## GLYI-4 Lactoylglutathione lyase, Glycine max [K7KRQ2]

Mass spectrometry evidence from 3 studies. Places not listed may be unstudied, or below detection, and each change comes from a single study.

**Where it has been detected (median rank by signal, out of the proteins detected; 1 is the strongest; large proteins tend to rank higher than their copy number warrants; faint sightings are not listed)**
• root; rank 660 of 5500 (1 study)
• leaf (Glycine max with Tetranychus urticae); rank 260 of 840 (1 study)
• leaf; rank 1000 of 4000 (2 studies, 200 to 1800)